**Homo sapiens CEP192 Centrosomal protein of 192 kDa**

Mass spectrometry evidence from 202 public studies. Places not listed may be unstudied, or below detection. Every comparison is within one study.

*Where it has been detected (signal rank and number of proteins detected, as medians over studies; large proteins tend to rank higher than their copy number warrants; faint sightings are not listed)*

- RCC4 cells  #680 of 6300 (1 study)
- hCMEC/D3 cells  #550 of 3200 (1 study)
- OCI-Ly1 cells  #1400 of 7900 (1 study)
- KBM-7 cells  #1500 of 7500 (1 study)
- D283 Med cells  #2100 of 9600 (1 study)
- pelvis  #1600 of 5400 (1 study)
- H4 cells  #1600 of 5100 (1 study)
- upper respiratory tract swabs (Homo sapiens with Severe acute respiratory syndrome coronavirus 2)  #780 of 1200 (1 study)
- A1847 cells  #1500 of 4400 (1 study)
- OVCAR-8 cells  #2000 of 6300 (2 studies, 1100 to 2900)
- Merkel cell carcinoma xenograft tumor (Homo sapiens with Mus musculus)  #3300 of 11000 (1 study)
- H1299 cells  #2800 of 7500 (2 studies, 2700 to 3000)
- MelJuso cells  #1900 of 3400 (1 study)
- HFFF-TERT fibroblasts (Homo sapiens with Human betaherpesvirus 5)  #2900 of 7800 (1 study)
- HEK293 Flp-In cells  #3000 of 8400 (1 study)
- vertebra bone marrow  #2500 of 5400 (1 study)
- LS180 cells  #3500 of 11000 (1 study)
- RC-K8 cells  #3000 of 7800 (1 study)
- foreskin fibroblasts  #2500 of 4900 (2 studies, 480 to 4400)
- pelvis bone marrow  #2600 of 5500 (1 study)
- Jurkat cells  #3300 of 8400 (2 studies, 1200 to 5400)
- EGI-1 cells  #2800 of 5800 (1 study)
- iPSC-derived neurons  #2900 of 6300 (2 studies, 1200 to 4600)
- NCI-H660 cells  #3700 of 9500 (1 study)
- HT-29 cells  #3600 of 9100 (3 studies, 2700 to 6800)
- T-REx-293 cells  #3600 of 8900 (1 study)
- cultured breast cell line  #3200 of 6900 (1 study)
- 1321N1 cells  #4000 of 11000 (1 study)
- NALM-6 cells  #3500 of 8100 (1 study)
- SK-BR-3 cells  #2900 of 5600 (1 study)
- urothelial cells (Homo sapiens with BK polyomavirus)  #3400 of 7500 (1 study)
- RKO cells  #3400 of 7100 (2 studies, 2100 to 4600)
- SW480 cells  #3700 of 8500 (2 studies, 2800 to 4700)
- 22Rv1 cells  #3500 of 7300 (1 study)
- urothelial cells  #3500 of 7500 (1 study)
- MDA-MB-231 cells  #3400 of 7000 (4 studies, 2400 to 5400)
- K562 cells  #3500 of 7000 (9 studies, middle half 2900 to 4800)
- JJN-3 cells  #3800 of 8400 (1 study)
- HFFF-TERT fibroblasts (Homo sapiens with human cytomegalovirus)  #3200 of 5800 (1 study)
- HCCLM3 cells  #3300 of 5800 (1 study)
- renal proximal tubular epithelial cells  #3700 of 7500 (1 study)
- SK-MEL-28 cells  #4500 of 11000 (1 study)
- Huh7 cells (Homo sapiens with MERS coronavirus)  #3600 of 6900 (1 study)
- SUM159PT cells  #3500 of 6400 (2 studies, 3400 to 3700)
- renal proximal tubular epithelial cells (Homo sapiens with BK polyomavirus)  #3900 of 7500 (1 study)
- MDA-MB-468 cells  #3700 of 6700 (3 studies, 2900 to 4400)
- LNCaP cells  #4200 of 8800 (1 study)
- cerebral organoids  #3100 of 4800 (2 studies, 1900 to 4300)
- Huh7 cells  #4200 of 8700 (4 studies, 3300 to 6400)
- HAP1 cells  #4000 of 7600 (5 studies, 3300 to 4400)
- U937 cells  #3900 of 7300 (1 study)
- LP-1 cells  #4200 of 8100 (1 study)
- COR-L24 cells  #4300 of 8500 (1 study)
- MDA-MB-231-LM2 cells  #3500 of 5600 (1 study)
- MD55A3 cells  #4100 of 7700 (1 study)
- NCI-H929 cells  #4300 of 8500 (1 study)
- OPM-2 cells  #4300 of 8100 (1 study)
- A549 cells (Homo sapiens with Influenza B virus)  #3500 of 5300 (1 study)
- SW620 cells  #4100 of 7200 (2 studies, 3200 to 5000)
- mesenchymal stem cells  #3800 of 6300 (1 study)
- embryonic stem cells  #4600 of 9000 (3 studies, 2800 to 5300)
- MIA PaCa-2 cells  #3900 of 6500 (4 studies, 3700 to 4600)
- T47D cells  #3600 of 5600 (1 study)
- MM.1S cells  #4300 of 7600 (2 studies, 4000 to 4500)
- Panc 10.05 cells  #3600 of 5500 (1 study)
- bone marrow plasma cells  #3800 of 5900 (1 study)
- THP-1 cells  #4100 of 7100 (1 study)
- embryoid bodies  #4200 of 7200 (1 study)
- Mast97 cells  #4700 of 8700 (1 study)
- cancer cell lines  #4300 of 7300 (1 study)
- soleus muscle  #3900 of 5800 (1 study)
- ML-2 cells  #3900 of 5800 (1 study)
- A2780 cells  #4400 of 7300 (1 study)
- fibroblasts  #4400 of 7300 (1 study)
- fibroblasts (Homo sapiens with Murine respirovirus)  #4400 of 7300 (1 study)
- hTERT RPE-1 cells  #4600 of 7800 (2 studies, 3400 to 5700)
- MAST109 cells  #4800 of 8700 (1 study)
- U2OS cells  #4700 of 8000 (5 studies, 2500 to 5300)
- A549 cells  #4700 of 8000 (7 studies, 1900 to 6000)
- A375 cells  #4100 of 6200 (2 studies, 2300 to 6000)
- BT-20 cells  #4800 of 8100 (1 study)
- CD4+ T cells  #4700 of 7700 (2 studies, 4600 to 4700)
- LNCaP AI cells  #4400 of 6700 (1 study)
- Flp-In 293 cells  #4700 of 7700 (1 study)
- HT-1080 cells  #4900 of 8500 (2 studies, 4900 to 5000)
- induced pluripotent stem cells  #4700 of 7800 (6 studies, 3900 to 5200)
- MCF10A cells  #4700 of 7500 (2 studies, 3000 to 6400)
- HEK293 cells  #4900 of 8200 (9 studies, middle half 3500 to 5300)
- SNU-C5 cells  #4900 of 8000 (1 study)
- 2-cell embryo  #4300 of 6100 (1 study)
- SH-SY5Y cells  #5200 of 9000 (6 studies, 1800 to 5900)
- giant cell tumor of bone cells  #4600 of 7000 (1 study)
- BT-474 cells  #4800 of 7700 (2 studies, 3800 to 5900)
- HCT116 cells  #5100 of 8700 (5 studies, 3900 to 5900)
- KM12 cells  #4500 of 6700 (1 study)
- SNU-C5 cells (Homo sapiens with Escherichia coli)  #5300 of 9100 (1 study)
- Flp-In T-REx 293 cells  #5100 of 8300 (1 study)
- lentoid bodies  #5300 of 8700 (1 study)
- CD34+ hematopoietic stem/progenitor cells  #4800 of 7000 (1 study)
- Ishikawa cells  #4700 of 6800 (1 study)
- LM2 cells  #4900 of 7400 (1 study)
- HEK293T cells  #5100 of 7800 (9 studies, middle half 3500 to 5500)
- BT-549 cells  #5000 of 7500 (1 study)
- HFFF2 cells (Homo sapiens with Human betaherpesvirus 5)  #4800 of 6800 (1 study)
- PC-3 cells  #5000 of 7500 (3 studies, 2500 to 5000)
- Huh7 cells (Homo sapiens with Severe acute respiratory syndrome coronavirus 2)  #5100 of 7600 (1 study)
- KCNR cells  #5500 of 8700 (1 study)
- kidney tubular epithelial cells  #5700 of 9200 (1 study)
- PANC-1 cells  #5500 of 8600 (1 study)
- trophectoderm-like cells  #5500 of 8600 (1 study)
- LS1034 cells  #5300 of 7900 (1 study)
- cultured cancer cells  #5500 of 8300 (1 study)
- medulloblastoma  #5500 of 8200 (1 study)
- medulloblastoma tumor  #5600 of 8300 (1 study)
- HMC3 cells  #5600 of 8200 (1 study)
- HepG2 cells  #5700 of 8200 (3 studies, 4200 to 6200)
- colorectal tumor  #6300 of 10000 (1 study)
- iPSC-derived cardiomyocytes  #6600 of 11000 (1 study)
- iPSC-derived dopaminergic neurons  #6100 of 8800 (1 study)

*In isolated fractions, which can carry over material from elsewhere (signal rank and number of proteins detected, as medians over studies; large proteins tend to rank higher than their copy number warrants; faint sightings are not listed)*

- KE-37 cells, centrosomes  #71 of 3000 (1 study)
- U2OS cells, SDS-insoluble fraction  #72 of 1000 (1 study)
- MCF-12F cells, mitochondria  #320 of 2100 (1 study)
- H1299 cells, nuclear inclusions  #410 of 3300 (1 study)
- MDA-MB-231 cells, mitochondria  #360 of 2100 (1 study)
- blood plasma, depleted of abundant proteins  #510 of 2600 (2 studies, 360 to 660)
- T47D cells, mitochondria  #480 of 2100 (1 study)

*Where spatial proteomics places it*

- cytosol, including cytoskeleton  HCC827 cells, NCI-H322 cells, U251 cells
- nucleus (UniProt gives cytoplasm and cytoskeleton)  U2OS cells, CFBE41o- cells
- centrosome  HEK293 cells

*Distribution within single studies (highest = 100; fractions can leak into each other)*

- COR-L24 cells 100, TT cells 16, SU.86.86 cells 15, KYSE-270 cells 5
- pelvis 100, vertebra 12

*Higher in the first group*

- human 22Rv1 prostate cancer cells vs human RWPE-1 benign prostate epithelial cells | 22Rv1 prostate cancer cells vs benign RWPE-1 cells, both in MEM | 1.6× (n=3)
- human EW-7 Ewing sarcoma cells with doxycycline-inducible EWSR1-FLI1 shRNA | doxycycline-induced EWSR1-FLI1 knockdown vs untreated | 1.7× (n=3)
- human HCT116 colorectal cancer cells | BRG1 knockout after 8 months vs early time point | 1.6× (n=2)
- human HFFF-TERT fibroblasts | MG132 (from 2 h after infection) vs no MG132, in vaccinia virus infection at 12 h | 1.3× (n=3)
- human induced pluripotent stem cells 201B7 vs human dermal fibroblasts HDF1388 in culture | iPSC 201B7 vs parental dermal fibroblasts | 3.1× (n=3)
- human NGN3-inducible iPSC-derived neurons (NGN3m line) differentiated in culture | day 5 vs day 3 of doxycycline-induced NGN3 differentiation | 2.3× (n=3)
- human K029A melanoma cells | pitavastatin plus GGPP vs pitavastatin alone, in BRAF-inhibitor resistant cells | 1.3× (n=3)

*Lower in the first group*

- human A375 melanoma cells | gemcitabine (20 nM, 24 h) vs untreated | 1.5× (n=3)
- human A375 melanoma cells | riboflavin-deficient vs 1 µM riboflavin medium, 96 h | 1.5× (n=5)
- human A375 melanoma cells | riboflavin-deficient vs 1 µM riboflavin medium, 144 h | 1.8× (n=5)
- human ASC/TERT1 adipose-derived mesenchymal stem cells carrying an empty vector | osteogenic induction for 14 days vs growth medium (day 0), mock control cells | 2.5× (n=3)
- cultured human cells | covalent PIN1 inhibitor CL41 vs DMSO | 1.5× (n=2)
- human neural stem cells differentiated in culture for 14 days vs human neural stem cells in culture | 14 days of differentiation (PBS) vs undifferentiated | 2.6× (n=3)
- human GSC456 glioblastoma stem cells | YRDC knockdown vs control knockdown, both in high threonine medium | 1.3× (n=4)
- human HCT-116 colon cancer cells | CB039 (24 h) vs DMSO | 3.9× (n=4)
- human HCT-116 colon cancer cells | CB093 (24 h) vs DMSO | 2.6× (n=4)
- human HEK293T cells | HBO1 overexpression vs empty vector | quantified only in vector control (n=3)
- human HEK293T cells | MG132 vs DMSO in cysteine-free medium | 1.9× (n=4)
- human HT-1080 fibrosarcoma cells | RSL3 vs vehicle (DMSO) | 1.3× (n=3)
- proliferative early-passage human IMR90 lung fibroblasts | Inflachromene (5 days) vs untreated | 2.3× (n=3)
- proliferative early-passage human IMR90 lung fibroblasts | DMAG-17 (3 days) vs untreated | 2.8× (n=3)
- proliferative early-passage human IMR90 lung fibroblasts | serum starvation (0.01% FBS, 1 day) vs complete medium | 2× (n=3)
- H9 human embryonic stem cells differentiating into induced neurons by NGN2 induction | day 2 vs day 0 of neuronal differentiation | 1.5× (n=2)
- H9 human embryonic stem cells differentiating into induced neurons by NGN2 induction | day 4 vs day 0 of neuronal differentiation | 1.8× (n=2)
- H9 human embryonic stem cells differentiating into induced neurons by NGN2 induction | day 6 vs day 0 of neuronal differentiation | 1.6× (n=2)
- H9 human embryonic stem cells differentiating into induced neurons by NGN2 induction | day 8 vs day 0 of neuronal differentiation | 2.1× (n=2); this study has 2 more such comparisons
- human iPSC-derived cells carrying doxycycline-inducible NGN2, cultured feeder-free | day 7 of neuronal induction vs undifferentiated iPSCs | quantified only in iPSC (n=3)
- human iPSC-derived cells carrying doxycycline-inducible NGN2, cultured feeder-free | day 14 of neuronal induction vs undifferentiated iPSCs | 2.5× (n=3)
- human iPSC-derived endothelial cells vs human induced pluripotent stem cells | iPSC-derived endothelial cells (day 21) vs undifferentiated iPSCs | 2.3× (n=3)
- human induced pluripotent stem cells differentiated into keratinocytes in culture | day 17 of differentiation vs day 0 | 1.7× (n=5)
- human KOLF2.1J iPSCs differentiated into neurons in culture | day 7 of neuronal differentiation vs undifferentiated iPSCs | 1.5× (n=5)
- human KOLF2.1J iPSCs differentiated into neurons in culture | day 10 of neuronal differentiation vs undifferentiated iPSCs | 1.8× (n=5)
- human KOLF2.1J iPSCs differentiated into neurons in culture | day 14 of neuronal differentiation vs undifferentiated iPSCs | 2.5× (n=5)
- human KOLF2.1J iPSCs differentiated into neurons in culture | day 21 of neuronal differentiation vs undifferentiated iPSCs | 2.7× (n=5)
- human KOLF2.1J iPSCs differentiated into neurons in culture | day 28 of neuronal differentiation vs undifferentiated iPSCs | 2.4× (n=5)
- human NGN3-inducible iPSC-derived neurons (NGN3m line) differentiated in culture | day 3 vs day 0 of doxycycline-induced NGN3 differentiation | 2.2× (n=3)
- immortalized human KM155C25 skeletal muscle satellite cells | differentiation day 1 (24 h) vs proliferating myoblasts (day -1) | 1.5× (n=3)
- immortalized human KM155C25 skeletal muscle satellite cells | differentiation day 2 (48 h) vs proliferating myoblasts (day -1) | 1.4× (n=3)
- immortalized human KM155C25 skeletal muscle satellite cells | differentiation day 3 (72 h) vs proliferating myoblasts (day -1) | 1.5× (n=3)
- immortalized human KM155C25 skeletal muscle satellite cells | differentiation day 4 (96 h) vs proliferating myoblasts (day -1) | 1.7× (n=3)
- human LNCaP cells | compound T (48 h) vs DMSO | 1.5× (n=3)
- human MCF10A cells | TGF-β1 (10 days) vs untreated | 1.3× (n=2)
- human MCF7 breast cancer cells | STARD7 shRNA knockdown vs control shRNA | 1.7× (n=3)
- human OMM2.5 uveal melanoma cells expressing Cas9 with a doxycycline-inducible CDS2 sgRNA | doxycycline-induced CDS2 knockout vs DMSO vehicle | 1.5× (n=3)
- human PANC-1 pancreatic cancer cells | RMC-7977 (168 h) vs DMSO | 1.8× (n=3)
- human PaTu-8902 pancreatic cancer cells | 500 nM brequinar (7 days) vs DMSO | 1.3× (n=3)
- human PaTu-8902 pancreatic cancer cells | 5 uM brequinar (7 days) vs DMSO | 1.8× (n=3)
- human PaTu-8988T pancreatic cancer cells | 5 uM brequinar (24 h) vs DMSO | 1.4× (n=3)
- human PC3 cells | compound T (48 h) vs DMSO | 1.8× (n=3)
- DNA-cross-linked proteins purified (PxP) from human RPE1 cells | 6 h recovery vs no recovery after 1.75 mM formaldehyde, wild type | quantified only in WT 0 h (n=3)
- human SH-SY5Y neuroblastoma cells | differentiation for 10 days vs undifferentiated, wild type | 2× (n=3)
- human SKOV3-IP1 ovarian cancer cells | 500 nM decitabine vs untreated | quantified only in control (n=3)
- human SW1222 colorectal cancer cells | hypoxia vs normoxia, both at pH 6.4 | 1.5× (n=3)
- human U1 promonocytic cells latently infected with HIV-1 | prostratin vs untreated | 1.5× (n=3)
- human VL-17A cells (HepG2 derivative overexpressing alcohol dehydrogenase and CYP2E1) | 100 mM ethanol for 48 h vs untreated | 1.7× (n=5)

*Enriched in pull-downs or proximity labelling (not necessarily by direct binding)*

- miniTURBO proximity-labeling pull-downs from human cells stably expressing HA-miniTURBO constructs | C-terminally tagged ULK1 proximity labeling vs HA-miniTURBO-GFP | 2.3× (n=3)
- streptavidin pull-downs of biotinylated proteins from human cells with doxycycline-inducible TurboID fusions | RAF1 catalytic domain-TurboID vs GFP-TurboID, both amino acid starved for 30 min | 2× (n=3)
- streptavidin pull-downs of BioID-labelled proteins from human Flp-In T-REx 293 cells | PIH1D1 BioID vs EGFP BioID, with FBS | 2× (n=3)
- streptavidin pull-downs of BioID-labelled proteins from human Flp-In T-REx 293 cells | PIH1D1 BioID vs EGFP BioID, starvation | 2.6× (n=3)
- streptavidin pull-downs of BioID-labelled proteins from human Flp-In T-REx 293 cells | RPAP3 BioID vs EGFP BioID, starvation | 2.2× (n=3)
- BioID proximity-labeling pull-downs from human Flp-In T-REx 293 cells | BirA-ADAR1 p150 EAA mutant vs BirA-GFP, both interferon alpha 2a treated | quantified only in p150 EAA IFN (n=3)
- streptavidin pull-downs of biotinylated proteins from human HEK293 DPP9 knockout Flp-In T-REx cells | HA-miniTurboID-DPP9 S730A pull-down vs cells without bait, both with thapsigargin | quantified only in mTB-DPP9 S730A bait (n=2)
- streptavidin pull-downs from human HEK293T cells transiently expressing BirA* fusion proteins | BirA*-LSD1 pull-down vs BirA*-NLS | quantified only in LSD1 bait (n=3)
- streptavidin pull-downs from human HEK293T cells transiently expressing BirA* fusion proteins | BirA*-PHF21A pull-down vs BirA*-NLS | quantified only in PHF21A bait (n=3)
- anti-FLAG pull-downs from human HEK293T cells | FLAG-USP19 pull-down vs FLAG-MXRA8 pull-down | 5× (n=4)
- streptavidin BioID pull-downs from human LX-2 hepatic stellate cells | BirA-TAZ pull-down vs BirA empty | quantified only in BirA-TAZ (n=3)
- streptavidin pull-downs of biotinylated proteins from human MRC-5/hTERT lung fibroblasts expressing TurboID fusions | TYK2-TurboID vs TurboID-GFP-NES, both with IFN-α2 for 120 min | 18× (n=3)
- anti-MFN2 immunoprecipitations from human MShef11 embryonic stem cells vs anti-IgG control immunoprecipitations from human MShef11 embryonic stem cells | MFN2 pull-down vs IgG control pull-down, in wild-type cells | 4.3× (n=3)
- anti-HA immunoprecipitates from thymidine-synchronized S-phase human MV4-11 cells | HA-AURORA A pull-down vs empty vector control, both with RNase treatment | quantified only in AURKA bait +RNase (n=2)
- anti-rabbit IgG and antibody pull-downs from human PC-3M prostate cancer cells | anti-KMT9α pull-down vs rabbit IgG | quantified only in KMT9α IP (n=3)
- GFP-Trap pull-downs from human RPE1 WDR34 knockout cells stably expressing GFP-tagged proteins | GFP-WDR34 wild type pull-down vs GFP alone | 4.9× (n=2)
- streptavidin pull-downs of biotinylated proteins from human U87-MG cells expressing doxycycline-induced MX2 constructs with TurboID | MX2-TurboID fusion vs TurboID released from MX2 (T2A control), both infected with HSV-1 | 2.6× (n=4)

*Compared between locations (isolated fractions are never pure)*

- human neural stem cells | nucleus vs cytosol | 1.6× lower (n=4)
- Homo sapiens | skull vs pelvis | 4.8× lower (n=15)

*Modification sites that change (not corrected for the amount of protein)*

- S1749 phosphorylation (Q8TEP8): human BL-2 Burkitt lymphoma cells | 30 min anti-IgM stimulation vs unstimulated, both with DMSO solvent | 2.4× higher (n=2)
- S1755 phosphorylation (Q8TEP8): human DLD-1 cells | 10% serum (10 min) vs untreated | 1.5× higher (n=4)
- S1755 phosphorylation (Q8TEP8): human OVCAR5 ovarian cancer cells | cisplatin for 24 h vs untreated, V5 control cells | 5× higher (n=4)
- S1755 phosphorylation (Q8TEP8): human skin-derived mast cells cultured from skin | SCF (30 min) vs untreated | 1.7× lower (n=3)
- S1755 phosphorylation (Q8TEP8): human skin-derived mast cells cultured from foreskin tissue | SCF (30 min) vs untreated | 1.7× lower (n=3)
- S196 phosphorylation (Q8TEP8): human retinal pigment epithelial cells | USP7 inhibitor (4 h) vs untreated | 1.8× higher (n=2)
- S196 phosphorylation (Q8TEP8): human retinal pigment epithelial cells | okadaic acid vs untreated | 4.4× higher (n=3)
- S2098 phosphorylation (Q8TEP8): human PANC-1 pancreatic carcinoma cells | vvDD-IL2 vaccinia virus infection vs mock | 1.4× lower (n=4)
- S2110 phosphorylation (Q8TEP8): human cardiac myocytes (HCM) in culture | 10% serum (10 min) vs untreated | 2.1× lower (n=4)
- S2110 phosphorylation (Q8TEP8): human HCT116 cells | Salmonella infection (30 min) vs uninfected | 2.3× lower (n=3)
- S2110 phosphorylation (Q8TEP8): human HCT116 cells | Salmonella infection for 2 h vs 30 min | 2× higher (n=3)
- S2110 phosphorylation (Q8TEP8): human ML-1 cells | 10% serum (10 min) vs untreated | 2× lower (n=4)
- S2110 phosphorylation (Q8TEP8): human RPE-1 retinal pigment epithelial cells | kinase-dead DYRK1A(K188R)-SFB vs wild-type DYRK1A-SFB overexpression | 1.5× higher (n=4)
- S2250 phosphorylation (Q8TEP8): human HCT116 cells | Salmonella infection (30 min) vs uninfected | 2.5× higher (n=3)
- S2250 phosphorylation (Q8TEP8): human HCT116 cells | Salmonella infection (2 h) vs uninfected | 2.2× higher (n=3)
- S457 phosphorylation (Q8TEP8): human pancreatic ductal adenocarcinoma cells | copanlisib (24 h) vs vehicle control (24 h) | 2.5× lower (n=3)
- S457 phosphorylation (Q8TEP8): human pancreatic ductal adenocarcinoma cells | copanlisib plus subasumstat (24 h) vs vehicle control (24 h) | 2.4× lower (n=3)
- S580 phosphorylation (Q8TEP8): human BL-2 Burkitt lymphoma cells | 30 min anti-IgM stimulation vs unstimulated, both with DMSO solvent | 1.5× higher (n=2)
- S580 phosphorylation (Q8TEP8): human OVCAR-8 ovarian cancer cells | brigatinib (2.5 µM, 24 h) vs untreated | 1.9× lower (n=3)
- S612 phosphorylation (Q8TEP8): human BL-2 Burkitt lymphoma cells | 30 min anti-IgM stimulation vs unstimulated, both with DMSO solvent | 1.4× lower (n=2)
- S612 phosphorylation (Q8TEP8): human cardiac myocytes (HCM) in culture | 10% serum (10 min) vs untreated | 5.4× lower (n=4)
- S76 phosphorylation (Q8TEP8): human BL-2 Burkitt lymphoma cells | 30 min anti-IgM stimulation vs unstimulated, both with DMSO solvent | 1.7× lower (n=2)
- S76 phosphorylation (Q8TEP8): human DLD-1 cells | 10% serum (10 min) vs untreated | 1.8× lower (n=4)
- S76 phosphorylation (Q8TEP8): human OVCAR5 ovarian cancer cells | cisplatin for 24 h vs untreated, V5-CT45 cells | 2× lower (n=4)
- S804 phosphorylation (Q8TEP8): human DLD-1 cells | 10% serum (10 min) vs untreated | 2.7× higher (n=4)
- S804 phosphorylation (Q8TEP8): human HaCaT cells | 10% serum (10 min) vs untreated | 5× higher (n=4)
- S804 phosphorylation (Q8TEP8): human ML-1 cells | 10% serum (10 min) vs untreated | 3.1× higher (n=4)
- S804 phosphorylation (Q8TEP8): human retinal pigment epithelial cells | USP7 inhibitor (2 h) vs untreated | 2× higher (n=3)
- S804 phosphorylation (Q8TEP8): human retinal pigment epithelial cells | USP7 inhibitor (4 h) vs untreated | 2× higher (n=2)
- S804 phosphorylation (Q8TEP8): human retinal pigment epithelial cells | okadaic acid vs untreated | 1.8× higher (n=3)
- S812 phosphorylation (Q8TEP8): human HepG2 cells | 10% serum (10 min) vs untreated | 2.6× higher (n=4)
- S828 phosphorylation (Q8TEP8): human SW-480 colorectal adenocarcinoma cells | LB-100 (4 µM, 12 h) vs untreated | 1.6× higher (n=4)
- S92 phosphorylation (Q8TEP8): human retinal pigment epithelial cells | okadaic acid vs untreated | 1.8× higher (n=3)
- S98 phosphorylation (Q8TEP8): human retinal pigment epithelial cells | okadaic acid vs untreated | 2.4× higher (n=3)